**spcs2 (Signal peptidase complex subunit 2), Danio rerio**

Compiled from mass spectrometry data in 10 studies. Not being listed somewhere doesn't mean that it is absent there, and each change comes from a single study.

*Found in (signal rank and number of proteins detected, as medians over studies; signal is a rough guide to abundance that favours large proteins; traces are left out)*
- larval trunk; no. 1200 of 5700 (1 study)
- larva; no. 1200 of 3700 (2 studies, 840 to 1600)
- PAC2 cells; no. 1700 of 6400 (1 study)
- retina; no. 810 of 1300 (1 study)
- liver; no. 1700 of 5200 (1 study)
- atrium; no. 2300 of 5300 (1 study)
- ventricle; no. 2300 of 5000 (1 study)
- sperm; no. 2500 of 4700 (1 study)
- embryo; no. 3000 of 5700 (2 studies, 1400 to 4700)